# VIT_01s0011g06130, Endoplasmic reticulum transmembrane protein in Vitis vinifera

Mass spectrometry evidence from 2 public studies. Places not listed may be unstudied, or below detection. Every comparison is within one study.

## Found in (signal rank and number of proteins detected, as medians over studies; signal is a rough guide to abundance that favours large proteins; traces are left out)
- berry mesocarp | #940 of 1400 (1 study)
- leaf petiole | #1600 of 3900 (1 study)
- leaf petiole (Vitis vinifera with Grapevine red blotch virus) | #2200 of 4000 (1 study)

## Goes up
- berry mesocarp of Niagara Rosada grapevine; veraison vs pre-veraison: 1.7× (n=3)
- berry mesocarp of Niagara Rosada grapevine; post-veraison vs pre-veraison: 2.8× (n=3)
- berry mesocarp of Niagara Rosada grapevine; post-veraison vs veraison: 1.6× (n=3)